**V5HUE2 (Putative sorting nexin isoform 1 protein), Ixodes ricinus**

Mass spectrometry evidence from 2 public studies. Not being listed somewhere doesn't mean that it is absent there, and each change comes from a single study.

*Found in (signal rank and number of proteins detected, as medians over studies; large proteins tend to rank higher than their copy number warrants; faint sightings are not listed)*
* midgut | no. 460 of 1100 (1 study)

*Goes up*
* two days of feeding vs unfed — midgut of Ixodes ricinus nymphs — 6.2x (n=3)
* fully fed vs unfed — midgut of Ixodes ricinus nymphs — 14x (n=3)
* 5 days of feeding vs unfed — midgut of adult female Ixodes ricinus ticks — 2.3x (n=3)